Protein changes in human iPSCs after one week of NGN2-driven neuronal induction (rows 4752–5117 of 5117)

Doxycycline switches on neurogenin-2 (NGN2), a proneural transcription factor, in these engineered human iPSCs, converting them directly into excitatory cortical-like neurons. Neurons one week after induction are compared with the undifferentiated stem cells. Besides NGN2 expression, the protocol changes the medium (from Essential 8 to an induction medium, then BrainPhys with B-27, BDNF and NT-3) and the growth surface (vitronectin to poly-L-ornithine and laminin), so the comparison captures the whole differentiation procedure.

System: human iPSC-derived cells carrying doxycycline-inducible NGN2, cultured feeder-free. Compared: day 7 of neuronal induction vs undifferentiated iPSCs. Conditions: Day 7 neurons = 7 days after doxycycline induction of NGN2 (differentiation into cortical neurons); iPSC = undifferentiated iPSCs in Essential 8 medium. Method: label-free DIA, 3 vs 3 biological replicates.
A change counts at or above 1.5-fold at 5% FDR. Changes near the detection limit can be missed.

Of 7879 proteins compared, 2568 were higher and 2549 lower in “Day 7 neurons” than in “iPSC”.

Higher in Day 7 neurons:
Gene	Protein name	Fold
SEPTIN7	Septin-7	1.7×
ISOC2	Isochorismatase domain-containing protein 2	1.7×
TRO	Trophinin	1.6×
MDH2	Malate dehydrogenase, mitochondrial	1.6×
YWHAQ	14-3-3 protein theta	1.6×
MYO1B	Unconventional myosin-Ib	1.6×
ATP11A	Phospholipid-transporting ATPase IH	1.6×
PTP4A2	Protein tyrosine phosphatase type IVA 2	1.6×
ZKSCAN8	Zinc finger protein with KRAB and SCAN domains 8	1.6×
ARL15	ADP-ribosylation factor-like protein 15	1.6×
AKTIP	AKT-interacting protein	1.6×
PPP2R5D	Serine/threonine-protein phosphatase 2A 56 kDa regulatory subunit delta isoform	1.6×
TCEA2	Transcription elongation factor A protein 2	1.6×
ATM	Serine-protein kinase ATM	1.6×
MTX3	Metaxin-3	1.6×
NUCB1	Nucleobindin-1	1.6×
ARID1B	AT-rich interactive domain-containing protein 1B	1.6×
COPS4	COP9 signalosome complex subunit 4	1.6×
DCUN1D4	DCN1-like protein 4	1.6×
BCR	Breakpoint cluster region protein	1.6×
FAM114A2	Protein FAM114A2	1.6×
SLC2A6	Solute carrier family 2, facilitated glucose transporter member 6	1.6×
KIAA1191	Putative monooxygenase p33MONOX	1.6×
FAM83B	Protein FAM83B	1.6×
PRMT6	Protein arginine N-methyltransferase 6	1.6×
SBK1	Serine/threonine-protein kinase SBK1	1.6×
CARD19	Caspase recruitment domain-containing protein 19	1.6×
RSBN1	Lysine-specific demethylase 9	1.6×
RAP1GAP2	Rap1 GTPase-activating protein 2	1.6×
GPX1	Glutathione peroxidase 1	1.6×
OSBP2	Oxysterol-binding protein 2	1.6×
RALA	Ras-related protein Ral-A	1.6×
ARFGEF2	Brefeldin A-inhibited guanine nucleotide-exchange protein 2	1.6×
NDUFS1	NADH-ubiquinone oxidoreductase 75 kDa subunit, mitochondrial	1.6×
CDC37L1	Hsp90 co-chaperone Cdc37-like 1	1.6×
EMC6	ER membrane protein complex subunit 6	1.6×
HTT	Huntingtin	1.6×
ATG4B	Cysteine protease ATG4B	1.6×
KAT6B	Histone acetyltransferase KAT6B	1.6×
CLTCL1	Clathrin heavy chain 2	1.6×
PGK1	Phosphoglycerate kinase 1	1.6×
SRSF4	Serine/arginine-rich splicing factor 4	1.6×
PPA2	Inorganic pyrophosphatase 2, mitochondrial	1.6×
ESYT2	Extended synaptotagmin-2	1.6×
JMJD6	Bifunctional arginine demethylase and lysyl-hydroxylase JMJD6	1.6×
GALT	Galactose-1-phosphate uridylyltransferase	1.6×
LCMT1	Leucine carboxyl methyltransferase 1	1.6×
VPS52	Vacuolar protein sorting-associated protein 52 homolog	1.6×
PEX5	Peroxisomal targeting signal 1 receptor	1.6×
ABCB7	Iron-sulfur clusters transporter ABCB7, mitochondrial	1.6×
MAPRE1	Microtubule-associated protein RP/EB family member 1	1.6×
PUSL1	tRNA pseudouridine synthase-like 1	1.6×
ANKRD16	Ankyrin repeat domain-containing protein 16	1.6×
BSDC1	BSD domain-containing protein 1	1.6×
NUDT16	U8 snoRNA-decapping enzyme	1.6×
EXOC6	Exocyst complex component 6	1.6×
DNAJB11	DnaJ homolog subfamily B member 11	1.6×
CNTNAP2	Contactin-associated protein-like 2	1.6×
DYRK1A	Dual specificity tyrosine-phosphorylation-regulated kinase 1A	1.6×
CEP68	Centrosomal protein of 68 kDa	1.6×
FBXO42	F-box only protein 42	1.6×
TP53I3	Quinone oxidoreductase PIG3	1.6×
ATXN3	Ataxin-3	1.6×
HSPA1A/HSPA1B	Heat shock 70 kDa protein 1A	1.6×
INPP5K	Inositol polyphosphate 5-phosphatase K	1.6×
TIGAR	Fructose-2,6-bisphosphatase TIGAR	1.6×
UBQLN2	Ubiquilin-2	1.6×
KIF3C	Kinesin-like protein KIF3C	1.6×
DAB2IP	Disabled homolog 2-interacting protein	1.6×
C7orf25	UPF0415 protein C7orf25	1.6×
GM2A	Ganglioside GM2 activator	1.6×
SNX9	Sorting nexin-9	1.6×
ASAP2	Arf-GAP with SH3 domain, ANK repeat and PH domain-containing protein 2	1.6×
CLTC	Clathrin heavy chain 1	1.6×
PPP3R1	Calcineurin subunit B type 1	1.6×
AP1M1	AP-1 complex subunit mu-1	1.6×
POGK	Pogo transposable element with KRAB domain	1.6×
GSTT1	Glutathione S-transferase theta-1	1.6×
AP4E1	AP-4 complex subunit epsilon-1	1.6×
DENND1A	DENN domain-containing protein 1A	1.6×
NDUFA3	NADH dehydrogenase [ubiquinone] 1 alpha subcomplex subunit 3	1.6×
EIF2B2	Translation initiation factor eIF2B subunit beta	1.6×
MAOA	Amine oxidase [flavin-containing] A	1.6×
BRCC3	Lys-63-specific deubiquitinase BRCC36	1.6×
MEX3B	RNA-binding protein MEX3B	1.6×
AHCYL1	S-adenosylhomocysteine hydrolase-like protein 1	1.6×
MTMR14	Phosphatidylinositol-3,5-bisphosphate 3-phosphatase MTMR14	1.6×
OSGEPL1	tRNA N6-adenosine threonylcarbamoyltransferase, mitochondrial	1.6×
NCSTN	Nicastrin	1.6×
HSD17B10	3-hydroxyacyl-CoA dehydrogenase type-2	1.6×
KLHL9	Kelch-like protein 9	1.6×
VPS29	Vacuolar protein sorting-associated protein 29	1.6×
DYNC2LI1	Cytoplasmic dynein 2 light intermediate chain 1	1.6×
CFAP410	Cilia- and flagella-associated protein 410	1.6×
ARHGAP5	Rho GTPase-activating protein 5	1.6×
RAC1	Ras-related C3 botulinum toxin substrate 1	1.6×
SCO2	Protein SCO2 homolog, mitochondrial	1.6×
COMMD4	COMM domain-containing protein 4	1.6×
NR2C2	Nuclear receptor subfamily 2 group C member 2	1.6×
BLOC1S1	Biogenesis of lysosome-related organelles complex 1 subunit 1	1.6×
GGA1	ADP-ribosylation factor-binding protein GGA1	1.6×
LRRC8B	Volume-regulated anion channel subunit LRRC8B	1.6×
TMEM205	Transmembrane protein 205	1.6×
SIL1	Nucleotide exchange factor SIL1	1.6×
RARS2	Probable arginine--tRNA ligase, mitochondrial	1.6×
FBXO38	F-box only protein 38	1.6×
PBX1	Pre-B-cell leukemia transcription factor 1	1.6×
HTRA2	Serine protease HTRA2, mitochondrial	1.6×
STRIP1	Striatin-interacting protein 1	1.6×
UBE3A	Ubiquitin-protein ligase E3A	1.6×
SH3KBP1	SH3 domain-containing kinase-binding protein 1	1.6×
GRK2	Beta-adrenergic receptor kinase 1	1.6×
RNF7	RING-box protein 2	1.6×
SPR	Sepiapterin reductase	1.6×
RNF121	E3 ubiquitin ligase RNF121	1.6×
CENPV	Centromere protein V	1.6×
SELENOO	Protein adenylyltransferase SelO, mitochondrial	1.6×
EGLN1	Egl nine homolog 1	1.6×
IGF2BP3	Insulin-like growth factor 2 mRNA-binding protein 3	1.6×
MAP3K3	Mitogen-activated protein kinase kinase kinase 3	1.6×
UBA3	NEDD8-activating enzyme E1 catalytic subunit	1.6×
TRAPPC11	Trafficking protein particle complex subunit 11	1.6×
LAMP1	Lysosome-associated membrane glycoprotein 1	1.6×
TPRG1L	Tumor protein p63-regulated gene 1-like protein	1.6×
ARRB1	Beta-arrestin-1	1.6×
GUSB	Beta-glucuronidase	1.6×
TRAPPC8	Trafficking protein particle complex subunit 8	1.6×
ATP2C1	Calcium-transporting ATPase type 2C member 1	1.6×
SETD1B	Histone-lysine N-methyltransferase SETD1B	1.6×
BABAM2	BRISC and BRCA1-A complex member 2	1.6×
REEP3	Receptor expression-enhancing protein 3	1.6×
AGTPBP1	Cytosolic carboxypeptidase 1	1.6×
COASY	Bifunctional coenzyme A synthase	1.6×
CDH6	Cadherin-6	1.6×
MYL6B	Myosin light chain 6B	1.6×
SMAP1	Stromal membrane-associated protein 1	1.6×
ZCCHC17	Zinc finger CCHC domain-containing protein 17	1.6×
TLE4	Transducin-like enhancer protein 4	1.6×
RNF139	E3 ubiquitin-protein ligase RNF139	1.6×
TMEM97	Sigma intracellular receptor 2	1.6×
NUMBL	Numb-like protein	1.6×
PRKAB1	5'-AMP-activated protein kinase subunit beta-1	1.6×
EIF2B4	Translation initiation factor eIF2B subunit delta	1.6×
HEXA	Beta-hexosaminidase subunit alpha	1.6×
TMEM126A	Transmembrane protein 126A	1.6×
LGALSL	Galectin-related protein	1.6×
MON2	Protein MON2 homolog	1.6×
UGGT1	UDP-glucose:glycoprotein glucosyltransferase 1	1.6×
ANXA6	Annexin A6	1.6×
COPS7B	COP9 signalosome complex subunit 7b	1.6×
EBP	3-beta-hydroxysteroid-Delta(8),Delta(7)-isomerase	1.6×
TRAPPC13	Trafficking protein particle complex subunit 13	1.6×
DFFB	DNA fragmentation factor subunit beta	1.6×
HGS	Hepatocyte growth factor-regulated tyrosine kinase substrate	1.6×
GK	Glycerol kinase	1.6×
ARHGDIA	Rho GDP-dissociation inhibitor 1	1.6×
RAF1	RAF proto-oncogene serine/threonine-protein kinase	1.6×
PRPF39	Pre-mRNA-processing factor 39	1.6×
DHTKD1	2-oxoadipate dehydrogenase complex component E1	1.6×
ACAD10	Acyl-CoA dehydrogenase family member 10	1.6×
SLC44A2	Choline transporter-like protein 2	1.6×
CNP	2',3'-cyclic-nucleotide 3'-phosphodiesterase	1.6×
ULK3	Serine/threonine-protein kinase ULK3	1.6×
HADHA	Trifunctional enzyme subunit alpha, mitochondrial	1.6×
CUL3	Cullin-3	1.6×
CD59	CD59 glycoprotein	1.5×
TBC1D9B	TBC1 domain family member 9B	1.5×
VPS33A	Vacuolar protein sorting-associated protein 33A	1.5×
GLT8D1	Glycosyltransferase 8 domain-containing protein 1	1.5×
FGD4	FYVE, RhoGEF and PH domain-containing protein 4	1.5×
PGM2L1	Glucose 1,6-bisphosphate synthase	1.5×
SLC25A3	Solute carrier family 25 member 3	1.5×
GPR89A/GPR89B	Golgi pH regulator A	1.5×
GLUD1	Glutamate dehydrogenase 1, mitochondrial	1.5×
SLC6A9	Sodium- and chloride-dependent glycine transporter 1	1.5×
CENPC	Centromere protein C	1.5×
FAM8A1	Protein FAM8A1	1.5×
NRM	Nurim	1.5×
RAB7A	Ras-related protein Rab-7a	1.5×
ADGRL1	Adhesion G protein-coupled receptor L1	1.5×
DNAJC14	DnaJ homolog subfamily C member 14	1.5×
ETHE1	Persulfide dioxygenase ETHE1, mitochondrial	1.5×
IDH3B	Isocitrate dehydrogenase [NAD] subunit beta, mitochondrial	1.5×
TRNT1	CCA tRNA nucleotidyltransferase 1, mitochondrial	1.5×
H6PD	GDH/6PGL endoplasmic bifunctional protein	1.5×
SLC25A13	Electrogenic aspartate/glutamate antiporter SLC25A13, mitochondrial	1.5×
PPP2R5E	Serine/threonine-protein phosphatase 2A 56 kDa regulatory subunit epsilon isoform	1.5×
CYC1	Cytochrome c1, heme protein, mitochondrial	1.5×
SPECC1L	Cytospin-A	1.5×
AKAP8L	A-kinase anchor protein 8-like	1.5×
HSD17B12	Very-long-chain 3-oxoacyl-CoA reductase	1.5×
HEBP2	Heme-binding protein 2	1.5×
KIF1B	Kinesin-like protein KIF1B	1.5×
LETM1	Mitochondrial proton/calcium exchanger protein	1.5×
YWHAE	14-3-3 protein epsilon	1.5×
MID1	E3 ubiquitin-protein ligase Midline-1	1.5×
ZYG11B	Protein zyg-11 homolog B	1.5×
JPT1	Jupiter microtubule associated homolog 1	1.5×
SIKE1	Suppressor of IKBKE 1	1.5×
UBA5	Ubiquitin-like modifier-activating enzyme 5	1.5×
TMEM70	Transmembrane protein 70, mitochondrial	1.5×
NAB2	NGFI-A-binding protein 2	1.5×
LRRC40	Leucine-rich repeat-containing protein 40	1.5×
ARHGEF26	Rho guanine nucleotide exchange factor 26	1.5×
BAIAP2	BAR/IMD domain-containing adapter protein 2	1.5×
MTX2	Metaxin-2	1.5×
CIC	Protein capicua homolog	1.5×
SDHA	Succinate dehydrogenase [ubiquinone] flavoprotein subunit, mitochondrial	1.5×
NDUFA2	NADH dehydrogenase [ubiquinone] 1 alpha subcomplex subunit 2	1.5×
AGA	N(4)-(beta-N-acetylglucosaminyl)-L-asparaginase	1.5×
MAPK1	Mitogen-activated protein kinase 1	1.5×
PREPL	Prolyl endopeptidase-like	1.5×
KLHL25	Kelch-like protein 25	1.5×
TP53BP1	TP53-binding protein 1	1.5×
WDR11	WD repeat-containing protein 11	1.5×
HSD17B11	Estradiol 17-beta-dehydrogenase 11	1.5×
SPG7	Mitochondrial inner membrane m-AAA protease component paraplegin	1.5×
TRAPPC12	Trafficking protein particle complex subunit 12	1.5×
RAP2C	Ras-related protein Rap-2c	1.5×
BDH1	D-beta-hydroxybutyrate dehydrogenase, mitochondrial	1.5×
COMMD1	COMM domain-containing protein 1	1.5×
CTTNBP2NL	CTTNBP2 N-terminal-like protein	1.5×
SESN3	Sestrin-3	1.5×
GIT1	ARF GTPase-activating protein GIT1	1.5×
ECSIT	Evolutionarily conserved signaling intermediate in Toll pathway, mitochondrial	1.5×
BTD	Biotinidase	1.5×
ZNF521	Zinc finger protein 521	1.5×
HDDC2	5'-deoxynucleotidase HDDC2	1.5×
CDC42	Cell division control protein 42 homolog	1.5×
VAPB	Vesicle-associated membrane protein-associated protein B/C	1.5×
RNF41	E3 ubiquitin-protein ligase NRDP1	1.5×
PABIR1	PPP2R1A-PPP2R2A-interacting phosphatase regulator 1	1.5×
PSMD9	26S proteasome non-ATPase regulatory subunit 9	1.5×
CHMP1B	Charged multivesicular body protein 1b	1.5×
ECI1	Enoyl-CoA delta isomerase 1, mitochondrial	1.5×
ANKRD46	Ankyrin repeat domain-containing protein 46	1.5×
NDUFB6	NADH dehydrogenase [ubiquinone] 1 beta subcomplex subunit 6	1.5×
NUDT8	Mitochondrial coenzyme A diphosphatase NUDT8	1.5×
UEVLD	Ubiquitin-conjugating enzyme E2 variant 3	1.5×
SEC24C	Protein transport protein Sec24C	1.5×
ZFYVE9	Zinc finger FYVE domain-containing protein 9	1.5×
UQCC1	Ubiquinol-cytochrome c reductase complex assembly factor 1	1.5×
LEMD2	LEM domain-containing protein 2	1.5×
ARMC8	Armadillo repeat-containing protein 8	1.5×
HYOU1	Hypoxia up-regulated protein 1	1.5×
PYROXD1	Pyridine nucleotide-disulfide oxidoreductase domain-containing protein 1	1.5×
AS3MT	Arsenite methyltransferase	1.5×
TRIM13	E3 ubiquitin-protein ligase TRIM13	1.5×
AMACR	Alpha-methylacyl-CoA racemase	1.5×
VMA21	Vacuolar ATPase assembly integral membrane protein VMA21	1.5×

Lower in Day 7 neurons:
Gene	Name	Fold
HPRT1	Hypoxanthine-guanine phosphoribosyltransferase	1.6×
NOP10	H/ACA ribonucleoprotein complex subunit 3	1.6×
GTF2F1	General transcription factor IIF subunit 1	1.6×
SUPT4H1	Transcription elongation factor SPT4	1.6×
SMG7	Nonsense-mediated mRNA decay factor SMG7	1.6×
GTF2H3	General transcription factor IIH subunit 3	1.6×
DDX23	Probable ATP-dependent RNA helicase DDX23	1.6×
PIK3R4	Phosphoinositide 3-kinase regulatory subunit 4	1.6×
POLR2C	DNA-directed RNA polymerase II subunit RPB3	1.6×
NME2	Nucleoside diphosphate kinase B	1.6×
SAMD1	Sterile alpha motif domain-containing protein 1	1.6×
NOP9	Nucleolar protein 9	1.6×
PUF60	Poly(U)-binding-splicing factor PUF60	1.6×
SAMHD1	Deoxynucleoside triphosphate triphosphohydrolase SAMHD1	1.6×
C18orf21	UPF0711 protein C18orf21	1.6×
NECTIN3	Nectin-3	1.6×
LENG8	Leukocyte receptor cluster member 8	1.6×
SARNP	SAP domain-containing ribonucleoprotein	1.6×
PTBP3	Polypyrimidine tract-binding protein 3	1.6×
TRAM1	Translocating chain-associated membrane protein 1	1.6×
DNPEP	Aspartyl aminopeptidase	1.6×
ITGB1	Integrin beta-1	1.6×
TMED3	Transmembrane emp24 domain-containing protein 3	1.6×
ATXN2L	Ataxin-2-like protein	1.6×
VEZF1	Vascular endothelial zinc finger 1	1.6×
ARID3B	AT-rich interactive domain-containing protein 3B	1.6×
SHC1	SHC-transforming protein 1	1.6×
PRP4K	Serine/threonine-protein kinase PRP4 homolog	1.6×
ANKHD1	Ankyrin repeat and KH domain-containing protein 1	1.6×
LRRN1	Leucine-rich repeat neuronal protein 1	1.6×
CYFIP1	Cytoplasmic FMR1-interacting protein 1	1.6×
BLTP2	Bridge-like lipid transfer protein family member 2	1.6×
EAPP	E2F-associated phosphoprotein	1.5×
STT3A	Dolichyl-diphosphooligosaccharide--protein glycosyltransferase subunit STT3A	1.5×
MBD3	Methyl-CpG-binding domain protein 3	1.5×
LAS1L	Ribosomal biogenesis protein LAS1L	1.5×
RFT1	Man(5)GlcNAc(2)-PP-dolichol translocation protein RFT1	1.5×
FAM118B	Protein FAM118B	1.5×
PCNP	PEST proteolytic signal-containing nuclear protein	1.5×
EIF6	Eukaryotic translation initiation factor 6	1.5×
LMNB2	Lamin-B2	1.5×
SEPTIN9	Septin-9	1.5×
CBLL1	E3 ubiquitin-protein ligase Hakai	1.5×
UBE4A	Ubiquitin conjugation factor E4 A	1.5×
POLR2B	DNA-directed RNA polymerase II subunit RPB2	1.5×
SUOX	Sulfite oxidase, mitochondrial	1.5×
WNK3	Serine/threonine-protein kinase WNK3	1.5×
NDUFAF7	Protein arginine methyltransferase NDUFAF7, mitochondrial	1.5×
GTF2H4	General transcription factor IIH subunit 4	1.5×
RPA3	Replication protein A 14 kDa subunit	1.5×
WAC	WW domain-containing adapter protein with coiled-coil	1.5×
GFER	FAD-linked sulfhydryl oxidase ALR	1.5×
ZC3HC1	Zinc finger C3HC-type protein 1	1.5×
NKRF	NF-kappa-B-repressing factor	1.5×
NAA16	N-alpha-acetyltransferase 16, NatA auxiliary subunit	1.5×
CHD8	Chromodomain-helicase-DNA-binding protein 8	1.5×
SURF2	Surfeit locus protein 2	1.5×
RBM5	RNA-binding protein 5	1.5×
ACTL6A	Actin-like protein 6A	1.5×
DNAJC8	DnaJ homolog subfamily C member 8	1.5×
ALG8	Dolichyl pyrophosphate Glc1Man9GlcNAc2 alpha-1,3-glucosyltransferase	1.5×
COMTD1	Catechol O-methyltransferase domain-containing protein 1	1.5×
RPA2	Replication protein A 32 kDa subunit	1.5×
METAP1	Methionine aminopeptidase 1	1.5×
GCHFR	GTP cyclohydrolase 1 feedback regulatory protein	1.5×
DDX5	Probable ATP-dependent RNA helicase DDX5	1.5×
MRRF	Ribosome-recycling factor, mitochondrial	1.5×
EFTUD2	116 kDa U5 small nuclear ribonucleoprotein component	1.5×
EIF3E	Eukaryotic translation initiation factor 3 subunit E	1.5×
PPP6R3	Serine/threonine-protein phosphatase 6 regulatory subunit 3	1.5×
RPF2	Ribosome production factor 2 homolog	1.5×
NFKB2	Nuclear factor NF-kappa-B p100 subunit	1.5×
SMC5	Structural maintenance of chromosomes protein 5	1.5×
TKT	Transketolase	1.5×
RNASET2	Ribonuclease T2	1.5×
INO80	Chromatin-remodeling ATPase INO80	1.5×
ANAPC2	Anaphase-promoting complex subunit 2	1.5×
CDC27	Cell division cycle protein 27 homolog	1.5×
DDX46	Probable ATP-dependent RNA helicase DDX46	1.5×
RTF1	RNA polymerase-associated protein RTF1 homolog	1.5×
DDB1	DNA damage-binding protein 1	1.5×
NOC3L	Nucleolar complex protein 3 homolog	1.5×
SMARCD2	SWI/SNF-related matrix-associated actin-dependent regulator of chromatin subfamily D member 2	1.5×
BAZ2A	Bromodomain adjacent to zinc finger domain protein 2A	1.5×
PPP1R9A	Neurabin-1	1.5×
NAA40	N-alpha-acetyltransferase 40	1.5×
CLCC1	Chloride channel CLIC-like protein 1	1.5×
GTF3C1	General transcription factor 3C polypeptide 1	1.5×
AKAP1	A-kinase anchor protein 1, mitochondrial	1.5×
EIF5B	Eukaryotic translation initiation factor 5B	1.5×
GOLIM4	Golgi integral membrane protein 4	1.5×
PTCD2	Pentatricopeptide repeat-containing protein 2, mitochondrial	1.5×
LUC7L3	Luc7-like protein 3	1.5×
GTPBP10	GTP-binding protein 10	1.5×
PPFIBP1	Liprin-beta-1	1.5×
ARHGAP28	Rho GTPase-activating protein 28	1.5×
FAAH	Fatty-acid amide hydrolase 1	1.5×
POLR3A	DNA-directed RNA polymerase III subunit RPC1	1.5×
THOC5	THO complex subunit 5	1.5×
TAF9B	Transcription initiation factor TFIID subunit 9B	1.5×
PICALM	Phosphatidylinositol-binding clathrin assembly protein	1.5×
CETN2	Centrin-2	1.5×
ZNF609	Zinc finger protein 609	1.5×
ZNF638	Zinc finger protein 638	1.5×
INTS3	Integrator complex subunit 3	1.5×
PDCD2L	Programmed cell death protein 2-like	1.5×
BACC1	BPTF-associated chromatin complex component 1	1.5×
PRAG1	Inactive tyrosine-protein kinase PRAG1	1.5×
KDM3B	Lysine-specific demethylase 3B	1.5×
DROSHA	Ribonuclease 3	1.5×
ELP2	Elongator complex protein 2	1.5×
SP3	Transcription factor Sp3	1.5×
TAF2	Transcription initiation factor TFIID subunit 2	1.5×
ZBTB21	Zinc finger and BTB domain-containing protein 21	1.5×
TRMT1L	tRNA (guanine(27)-N(2))-dimethyltransferase	1.5×
URGCP	Up-regulator of cell proliferation	1.5×